## A1BG, Alpha-1-B glycoprotein in Canis lupus [A0A5F4CTD0]

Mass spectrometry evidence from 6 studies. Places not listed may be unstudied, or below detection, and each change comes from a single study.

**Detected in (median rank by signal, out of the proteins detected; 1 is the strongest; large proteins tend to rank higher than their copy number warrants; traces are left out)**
- mammary tumor: rank 23 of 2000 (1 study)
- cerebrospinal fluid: rank 25 of 1000 (1 study)
- blood plasma: rank 15 of 220 (1 study)
- mammary gland stroma: rank 32 of 160 (1 study)

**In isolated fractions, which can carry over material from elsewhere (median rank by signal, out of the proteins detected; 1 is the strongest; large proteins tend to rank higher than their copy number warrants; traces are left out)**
- cerebrospinal fluid, depleted of abundant proteins: rank 55 of 1100 (1 study)
- cerebrospinal fluid, SEC fraction 5: rank 82 of 1200 (1 study)
- cerebrospinal fluid, extracellular vesicles: rank 87 of 1300 (1 study)
- cerebrospinal fluid, SEC fraction 4: rank 120 of 1100 (1 study)
- proximal colon, mucus: rank 460 of 3200 (1 study)
- distal colon, mucus: rank 600 of 3600 (1 study)
- cecum, mucus: rank 550 of 2700 (1 study)
- duodenum, mucus: rank 600 of 3300 (1 study)
- ileum, mucus: rank 790 of 3100 (1 study)

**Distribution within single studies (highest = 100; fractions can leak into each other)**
- fractions of cerebrospinal fluid: whole 100, depleted of abundant proteins 40, extracellular vesicles 19, SEC fraction 5 18, down to SEC fraction 4 10

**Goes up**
- albumin-depleted serum of dogs with precursor-targeted immune-mediated anemia | after splenectomy vs before splenectomy | 4.2-fold (n=4)

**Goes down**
- laser-capture microdissected stroma of canine simple mammary carcinoma tissue | cancer-associated stroma vs matched normal stroma | 2.2-fold (n=14)

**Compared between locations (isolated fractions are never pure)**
- pooled cerebrospinal fluid from dogs | SEC fraction 3 (EV-enriched) vs intact CSF | 5.7-fold lower (n=3)